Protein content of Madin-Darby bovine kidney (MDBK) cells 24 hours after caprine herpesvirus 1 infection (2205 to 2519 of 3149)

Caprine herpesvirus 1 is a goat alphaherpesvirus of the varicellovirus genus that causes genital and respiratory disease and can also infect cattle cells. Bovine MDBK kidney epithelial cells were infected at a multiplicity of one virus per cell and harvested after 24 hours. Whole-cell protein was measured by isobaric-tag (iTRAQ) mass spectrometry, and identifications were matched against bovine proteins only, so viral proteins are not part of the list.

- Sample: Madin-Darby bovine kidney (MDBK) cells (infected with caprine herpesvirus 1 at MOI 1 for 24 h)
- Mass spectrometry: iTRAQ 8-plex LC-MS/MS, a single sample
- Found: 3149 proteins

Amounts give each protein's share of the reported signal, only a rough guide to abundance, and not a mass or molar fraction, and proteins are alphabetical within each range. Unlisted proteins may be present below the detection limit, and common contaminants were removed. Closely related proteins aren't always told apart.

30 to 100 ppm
- AARS2 – Alanyl-tRNA synthetase 2, mitochondrial
- ABCC1 – Multidrug resistance-associated protein 1
- ABLIM1 – Actin binding LIM protein 1
- ACOT2 – ACOT2 protein
- ACOX1 – Peroxisomal acyl-coenzyme A oxidase 1
- ACP6 – Lysophosphatidic acid phosphatase type 6
- ACTA1 – Actin, alpha skeletal muscle
- ACTR5 – ARP5 actin related protein 5 homolog
- ADA – Adenosine deaminase
- ADGRE5 – Adhesion G protein-coupled receptor E5
- AKAP2 – Paralemmin 2
- AKT1S1 – AKT1S1 protein
- ALAD – Delta-aminolevulinic acid dehydratase
- ALCAM – CD166 antigen
- ANKRD17 – Ankyrin repeat domain 17
- ANO6 – Anoctamin
- ANP32A – Acidic leucine-rich nuclear phosphoprotein 32 family member A
- ANTXR2 – Anthrax toxin receptor 2
- AP3M1 – AP-3 complex subunit mu-1
- AP3S1 – AP-3 complex subunit sigma-1
- ARFGAP1 – ADP-ribosylation factor GTPase activating protein 1
- ARFGAP3 – ADP-ribosylation factor GTPase-activating protein 3
- ARHGAP18 – Rho GTPase activating protein 18
- ARHGAP27 – Rho GTPase activating protein 27
- ARHGEF7 – Rho guanine nucleotide exchange factor 7
- ARL1 – ADP-ribosylation factor-like protein 1
- ascc3 – Activating signal cointegrator 1 complex subunit 3
- ATL2 – Atlastin GTPase 2
- ATP2C1 – Calcium-transporting ATPase type 2C member 1
- ATP6V0A1 – V-type proton ATPase subunit a
- ATP6V0A2 – V-type proton ATPase 116 kDa subunit a 2
- AVEN – Apoptosis and caspase activation inhibitor
- BANF1 – Barrier-to-autointegration factor
- BLOC1S3 – Biogenesis of lysosome-related organelles complex 1 subunit 3
- BLOC1S5 – Biogenesis of lysosome-related organelles complex 1 subunit 5
- BPNT2 – Golgi-resident adenosine 3',5'-bisphosphate 3'-phosphatase
- BRI3BP – BRI3 binding protein
- C7H19orf66 – Chromosome 19 open reading frame 66
- CAMSAP1 – Calmodulin regulated spectrin associated protein 1
- CARM1 – Coactivator associated arginine methyltransferase 1
- CBFB – Core-binding factor beta subunit
- CCDC25 – Coiled-coil domain-containing protein 25
- CCDC47 – PAT complex subunit CCDC47
- CCNA2 – Cyclin-A2
- CCNH – Cyclin-H
- CEMIP2 – Transmembrane protein 2
- CHMP7 – CHMP7 protein
- CHTF18 – CTF18, chromosome transmission fidelity factor 18 homolog
- CLASP1 – Cytoplasmic linker associated protein 1
- CNOT3 – CCR4-NOT transcription complex subunit 3
- CNOT9 – CCR4-NOT transcription complex subunit 9
- COG5 – Conserved oligomeric Golgi complex subunit 5
- COL11A1 – Collagen alpha-1(XI) chain
- COMMD5 – COMM domain-containing protein 5
- COPG2 – Coatomer subunit gamma-2
- COPS7A – COP9 signalosome subunit 7A
- CPSF3L – Related to CPSF subunits 68 kDa
- CSNK2A1 – Casein kinase II subunit alpha
- CTSC – Dipeptidyl peptidase 1
- CUL4B – Cullin 4B
- CXADR – Coxsackievirus and adenovirus receptor homolog
- DDX39A – DEAD (Asp-Glu-Ala-Asp) box polypeptide 39 isoform 1
- DDX50 – DExD-box helicase 50
- DHODH – Dihydroorotate dehydrogenase (quinone), mitochondrial
- DIS3 – DIS3 homolog, exosome endoribonuclease and 3'-5' exoribonuclease
- DNAJA3 – DnaJ (Hsp40) homolog, subfamily A, member 3
- DNAJC13 – DnaJ heat shock protein family (Hsp40) member C13
- DRAP1 – Dr1-associated corepressor
- DTX3L – Deltex E3 ubiquitin ligase 3L
- E1B7A8 – 40S ribosomal protein S27
- ECI1 – 3,2-trans-enoyl-CoA isomerase, mitochondrial
- EEFSEC – EEFSEC protein
- EHHADH – Enoyl-CoA hydratase and 3-hydroxyacyl CoA dehydrogenase
- EI24 – Etoposide-induced protein 2.4 homolog
- ENDOD1 – ENDOD1 protein
- EPB41 – Erythrocyte membrane protein band 4.1
- EPB41L1 – Erythrocyte membrane protein band 4.1 like 1
- ERCC6L – DNA excision repair protein ERCC-6-like
- ERGIC1 – Endoplasmic reticulum-golgi intermediate compartment 1
- ETHE1 – Persulfide dioxygenase ETHE1, mitochondrial
- EXOC7 – Exocyst complex component 7
- EXOSC2 – Exosome complex component RRP4
- EXOSC4 – Exosome complex component RRP41
- FAM162A – Protein FAM162A
- FAM20B – FAM20B, glycosaminoglycan xylosylkinase
- FAM241B – C28H10ORF35 protein
- FAR2 – Fatty acyl-CoA reductase 2
- FARP1 – FERM, ARH/RhoGEF and pleckstrin domain protein 1
- FBXO28 – F-box only protein 28
- FDX1 – Adrenodoxin, mitochondrial
- FMNL3 – Formin like 3
- FOXK2 – Forkhead box K2
- FSTL1 – Follistatin-related protein 1
- G3MYF3 – Uncharacterized protein
- G3N0N8 – Uncharacterized protein
- G5E6E8 – Histone H2B
- GABPA – GA binding protein transcription factor alpha subunit
- GDI1 – Rab GDP dissociation inhibitor alpha
- GEMIN4 – Gem nuclear organelle associated protein 4
- GLG1 – Golgi glycoprotein 1
- GNL3L – Guanine nucleotide-binding protein-like 3-like protein
- GSTA1 – Glutathione S-transferase A1
- HABP4 – Hyaluronan binding protein 4
- HAUS7 – HAUS augmin like complex subunit 7
- HDHD3 – Haloacid dehalogenase-like hydrolase domain-containing protein 3
- HGH1 – HGH1 homolog
- HIBADH – 3-hydroxyisobutyrate dehydrogenase, mitochondrial
- HIP1 – Huntingtin interacting protein 1
- HOMER2 – Homer homolog 2 (Drosophila)
- HPF1 – Histone PARylation factor 1
- HPS6 – Hermansky-Pudlak syndrome 6 protein homolog
- IGFBP2 – Insulin-like growth factor-binding protein 2
- IKBKB – Inhibitor of nuclear factor kappa-B kinase subunit beta
- IMP4 – U3 small nucleolar ribonucleoprotein protein IMP4
- INTS13 – Chromosome 12 open reading frame 11 ortholog
- ITCH – E3 ubiquitin-protein ligase
- KBTBD6 – Kelch repeat and BTB domain-containing protein 6
- KDM1A – Lysine demethylase 1A
- KDM2A – Lysine demethylase 2A
- KEAP1 – KEAP1 protein
- KIDINS220 – Kinase D interacting substrate 220
- KIF11 – Kinesin family member 11
- KIF2A – Kinesin-like protein
- KIF3A – Kinesin-like protein
- KIF3B – Kinesin-like protein
- KIFBP – KIF-binding protein
- KLC4 – Kinesin light chain 4
- KRI1 – Protein KRI1 homolog
- KYAT3 – Kynurenine--oxoglutarate transaminase 3
- LAMTOR1 – Ragulator complex protein LAMTOR1
- LDLR – Low-density lipoprotein receptor
- LEO1 – LEO1 homolog, Paf1/RNA polymerase II complex component
- LOC100138230 – LOC100138230 protein
- LOC107131189 – Uncharacterized protein
- LOC511531 – Uncharacterized protein
- LOC530070 – LOC530070 protein
- LOC539802 – Uncharacterized protein
- LOC781197 – Signal peptidase complex subunit 1
- LRRC57 – LRRC57 protein
- MAFF – Transcription factor MafF
- MAP2K4 – MAP2K4 protein
- MAPKAPK2 – Mitogen-activated protein kinase-activated protein kinase 2
- MAT2B – Methionine adenosyltransferase 2 subunit beta
- MAVS – Mitochondrial antiviral signaling protein
- MBD2 – Methyl-CpG binding domain protein 2
- MCAT – Malonyl-CoA-acyl carrier protein transacylase
- MDN1 – Midasin
- MED15 – Mediator of RNA polymerase II transcription subunit 15
- MED18 – Mediator of RNA polymerase II transcription subunit 18
- MED20 – Mediator of RNA polymerase II transcription subunit 20
- MHCLA1 – LOC100126815 protein
- MOCS3 – Adenylyltransferase and sulfurtransferase MOCS3
- MOGS – Mannosyl-oligosaccharide glucosidase
- MPP6 – Membrane palmitoylated protein 6
- MPST – Sulfurtransferase
- MRC2 – Mannose receptor C type 2
- MRPL2 – Large ribosomal subunit protein uL2m
- MRPL37 – Large ribosomal subunit protein mL37
- MRPL39 – Mitochondrial ribosomal protein L39
- MRPL57 – Large ribosomal subunit protein mL63
- MRPS24 – Small ribosomal subunit protein uS3m
- MRPS9 – Small ribosomal subunit protein uS9m
- MTARC2 – Mitochondrial amidoxime reducing component 2
- MYCBP – c-Myc-binding protein
- MYH14 – Myosin heavy chain 14
- NAA25 – N(alpha)-acetyltransferase 25, NatB auxiliary subunit
- NAA35 – N(alpha)-acetyltransferase 35, NatC auxiliary subunit
- NAGK – N-acetyl-D-glucosamine kinase
- ND5 – NADH-ubiquinone oxidoreductase chain 5
- NDC80 – NDC80, kinetochore complex component
- NDUFA11 – NADH dehydrogenase [ubiquinone] 1 alpha subcomplex subunit 11
- NECAP2 – Adaptin ear-binding coat-associated protein 2
- NEDD1 – Protein NEDD1
- NEMF – Nuclear export mediator factor
- NIF3L1 – NIF3-like protein 1
- NIP7 – 60S ribosome subunit biogenesis protein NIP7 homolog
- NOP53 – Glioma tumor suppressor candidate region gene 2
- NRM – Nurim
- NT5C – 5', 3'-nucleotidase, cytosolic
- NUP160 – NUP160 protein
- NUP210 – Nucleoporin 210
- NUP85 – Nuclear pore complex protein Nup85
- OGFR – Opioid growth factor receptor
- OTUD4 – OTU deubiquitinase 4
- OTUD6B – OTU domain containing 6B
- PAK1 – Serine/threonine-protein kinase PAK 1
- PARN – Poly(A)-specific ribonuclease PARN
- PAX8 – Paired box 8
- PBDC1 – Polysaccharide biosynthesis domain containing 1
- PCYOX1 – Prenylcysteine oxidase 1
- PDE5A – cGMP-specific 3',5'-cyclic phosphodiesterase
- PDIA5 – Protein disulfide-isomerase A5
- PGGT1B – Geranylgeranyl transferase type-1 subunit beta
- PGRMC1 – Membrane-associated progesterone receptor component 1
- PHF23 – PHD finger protein 23
- PHYH – Phytanoyl-CoA dioxygenase, peroxisomal
- PIN1 – Peptidyl-prolyl cis-trans isomerase NIMA-interacting 1
- PITHD1 – MGC159500 protein
- PLCB3 – Phosphoinositide phospholipase C
- PLEK2 – PLEK2 protein
- POLA1 – DNA polymerase
- POLDIP2 – DNA polymerase delta interacting protein 2
- POLR1B – DNA-directed RNA polymerase subunit beta
- POLR1C – DNA-directed RNA polymerases I and III subunit RPAC1
- POLR2B – DNA-directed RNA polymerase II subunit RPB2
- POLR2D – DNA-directed RNA polymerase II subunit RPB4
- POLR3C – DNA-directed RNA polymerase III subunit RPC3
- POMP – Proteasome maturation protein
- POP1 – POP1 homolog, ribonuclease P/MRP subunit
- PPCA – Carboxypeptidase
- PPP1R10 – Protein phosphatase 1 regulatory subunit 10
- PRKAA1 – Non-specific serine/threonine protein kinase
- PRKAG1 – 5'-AMP-activated protein kinase subunit gamma-1
- PRMT3 – PRMT3 protein
- PRMT7 – Protein arginine N-methyltransferase
- PROSER2 – LOC781700 protein
- PSME4 – Proteasome activator complex subunit 4
- PTK7 – Protein tyrosine kinase 7 (inactive)
- PTPN12 – Tyrosine-protein phosphatase
- PUSL1 – tRNA pseudouridine synthase
- PWP2 – Uncharacterized protein
- Q5EM57 – LIM protein
- QKI – KH domain-containing RNA-binding protein QKI
- RAB12 – RAB12 protein
- RAB18 – Ras-related protein Rab-18
- RAB20 – RAB20, member RAS oncogene family
- RABAC1 – Prenylated Rab acceptor protein 1
- RALB – RALB protein
- RAP2B – RAP2B protein
- RAPH1 – Ras association (RalGDS/AF-6) and pleckstrin homology domains 1
- RBBP5 – RB binding protein 5, histone lysine methyltransferase complex subunit
- RBM7 – RNA-binding protein 7
- RCL1 – RNA 3'-terminal phosphate cyclase-like protein
- RIF1 – Replication timing regulatory factor 1
- RNF31 – E3 ubiquitin-protein ligase RNF31
- RPRD1B – RPRD1B protein
- RPS6KA1 – Ribosomal protein S6 kinase
- RPS6KB1 – Ribosomal protein S6 kinase beta-1
- RSRC2 – Arginine/serine-rich coiled-coil protein 2
- RTP4 – Uncharacterized protein
- SART3 – SART3 protein
- SBNO1 – Strawberry notch homolog 1
- SCAF1 – SR-related CTD associated factor 1
- SCAF11 – SR-related CTD associated factor 11
- SCFD1 – Sec1 family domain containing 1
- SDCBP – Syntenin
- SDHB – Succinate dehydrogenase [ubiquinone] iron-sulfur subunit, mitochondrial
- SEC16A – Protein transport protein sec16
- SEC23B – Protein transport protein Sec23B
- SERINC1 – Serine incorporator 1
- SETD3 – Histone-lysine N-methyltransferase
- SH2D4A – SH2 domain containing 4A
- SH3BGRL – Adapter SH3BGRL
- SH3BP4 – SH3 domain binding protein 4
- SKA3 – SKA complex subunit 3
- SKIC8 – Superkiller complex protein 8
- SLAIN1 – SLAIN motif family member 1
- SLC16A3 – Solute carrier family 16 member 3
- SLC26A6 – Solute carrier family 26 member 6
- SLC29A1 – Equilibrative nucleoside transporter 1
- SMARCD1 – SWI/SNF-related matrix-associated actin-dependent regulator of chromatin subfamily D member 1
- SMNDC1 – Survival of motor neuron-related-splicing factor 30
- SMTN – Smoothelin
- SNAP23 – Synaptosomal-associated protein
- SNF8 – Vacuolar-sorting protein SNF8
- SNW1 – SNW domain-containing protein 1
- SRA1 – Steroid receptor RNA activator 1
- SRBD1 – S1 RNA binding domain 1
- SRSF5 – SFRS5 protein
- STRBP – Spermatid perinuclear RNA-binding protein
- STRN – Striatin
- STRN3 – Striatin-3
- STX8 – Syntaxin-8
- TBC1D5 – TBC1 domain family member 5
- TBCC – Tubulin-specific chaperone C
- TCAM1 – Intercellular adhesion molecule 3
- TERF2IP – Telomeric repeat-binding factor 2-interacting protein 1
- TGFB1I1 – Transforming growth factor beta-1-induced transcript 1 protein
- THEM4 – Acyl-coenzyme A thioesterase THEM4
- THOC6 – THOC6 protein
- THUMPD1 – THUMP domain-containing protein 1
- TIMM50 – Translocase of inner mitochondrial membrane 50 homolog
- TMED1 – Transmembrane emp24 domain-containing protein 1
- TMEM126A – Transmembrane protein 126A
- TMEM236 – Transmembrane protein 236
- TMEM33 – Transmembrane protein 33
- TMEM65 – Transmembrane protein 65
- TMF1 – TATA element modulatory factor 1
- TOR1A – Torsin
- TOX4 – TOX high mobility group box family member 4
- TP53BP1 – Tumor protein p53 binding protein 1
- TRIP6 – Thyroid receptor-interacting protein 6
- TRMT61A – tRNA (adenine(58)-N(1))-methyltransferase catalytic subunit TRMT61A
- TSFM – Elongation factor Ts, mitochondrial
- TSNAX – Translin-associated protein X isoform 2
- TSSC4 – U5 small nuclear ribonucleoprotein TSSC4
- TTYH2 – Protein tweety homolog
- TUBB3 – Tubulin beta-3 chain
- UBE3A – UBE3A protein
- UFD1 – Ubiquitin fusion degradation 1 like
- UPF2 – UPF2, regulator of nonsense mediated mRNA decay
- UPRT – Uracil phosphoribosyltransferase homolog
- USP48 – Ubiquitin specific peptidase 48
- VAMP3 – Vesicle-associated membrane protein 3
- VTI1B – Vesicle transport through interaction with t-SNAREs homolog 1B
- WASL – Wiskott-Aldrich syndrome-like
- WDR18 – WD repeat-containing protein 18
- WDR5 – WD repeat-containing protein 5
- WDR55 – WD repeat-containing protein 55
- WDR82 – WD repeat domain 82
- WHSC2 – WHSC2 protein
- XPOT – Exportin for tRNA
- XRCC6 – X-ray repair cross complementing 6
- YRDC – Threonylcarbamoyl-AMP synthase
- ZC3H11A – Zinc finger CCCH domain-containing protein 11A